## Bacteroides thetaiotaomicron BT_1782 Putative phosphoesterase [Q8A6U4]

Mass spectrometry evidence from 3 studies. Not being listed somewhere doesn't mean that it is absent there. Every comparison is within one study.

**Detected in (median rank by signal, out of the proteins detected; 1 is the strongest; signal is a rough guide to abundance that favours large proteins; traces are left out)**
• cultured cells: rank 910 of 2100 (2 studies, 560 to 1300)
• cultured cells (Bacteroides thetaiotaomicron with Agathobacter rectalis): rank 1200 of 2000 (1 study)

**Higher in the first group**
• Bacteroides thetaiotaomicron VPI-5482 cultures in minimal medium | mucin vs glucose as sole carbon source | 2x (n=3)
• whole cells of Bacteroides thetaiotaomicron VPI-5482 | BT1221 (G6PDH) deletion vs wild type | 2.3x (n=6)
• whole cells of Bacteroides thetaiotaomicron VPI-5482 | rokA (glucokinase) deletion vs wild type | 2.3x (n=5)
• whole cells of Bacteroides thetaiotaomicron VPI-5482 | rokA deletion in ppGpp0 background vs ppGpp0 alone | 1.7x (n=6)